== PLEOSDRAFT_1054562 (40S ribosomal protein S9) in Pleurotus ostreatus [A0A067NUA5] ==

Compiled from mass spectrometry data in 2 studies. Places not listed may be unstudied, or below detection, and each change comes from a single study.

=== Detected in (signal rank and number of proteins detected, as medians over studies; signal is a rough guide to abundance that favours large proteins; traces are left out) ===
• cultured cells [rank 120 of 3500 (2 studies)]

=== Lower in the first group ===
• Pleurotus ostreatus mycelium grown in submerged culture; xylose only vs glucose only as carbon source: 1.8-fold (n=2)
• Pleurotus ostreatus mycelium grown in submerged culture; 30% glucose/70% xylose vs glucose only as carbon source: 1.6-fold (n=2)